Title: Isoaspartyl peptidase/L-asparaginase (ASRGL1) in Macaca mulatta [F6SYY2]

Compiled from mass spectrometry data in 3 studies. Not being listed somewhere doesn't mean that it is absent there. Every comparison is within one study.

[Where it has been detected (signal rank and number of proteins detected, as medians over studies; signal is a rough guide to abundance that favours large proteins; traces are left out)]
seminal plasma; rank 240 of 1600 (1 study)
kidney; rank 630 of 5900 (1 study)
hypothalamus; rank 1000 of 6100 (1 study)
frontal pole; rank 1100 of 6000 (1 study)
hippocampus; rank 1100 of 5800 (1 study)
superior temporal gyrus; rank 1300 of 6000 (1 study)
fallopian tube; rank 1300 of 6400 (1 study)
supramarginal gyrus; rank 1500 of 6200 (1 study)
pituitary gland; rank 2000 of 7200 (1 study)
cecum; rank 2400 of 6500 (1 study)
uterus; rank 2100 of 4800 (1 study)
aortic arch; rank 2200 of 4800 (1 study)
lung; rank 2600 of 6200 (1 study)
ovary; rank 2500 of 4400 (1 study)
adrenal gland; rank 3400 of 7100 (1 study)
spleen; rank 3400 of 6400 (1 study)
carotid artery; rank 2900 of 4500 (1 study)
skin of back; rank 3200 of 5300 (1 study)
thyroid gland; rank 3100 of 5000 (1 study)
thymus; rank 4200 of 6800 (1 study)
stomach; rank 4200 of 6600 (1 study)
duodenum; rank 4100 of 5900 (1 study)

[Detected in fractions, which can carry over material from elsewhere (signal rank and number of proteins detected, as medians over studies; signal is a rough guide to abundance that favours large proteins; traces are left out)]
prefrontal cortex, heat-stable fraction; rank 280 of 1200 (1 study)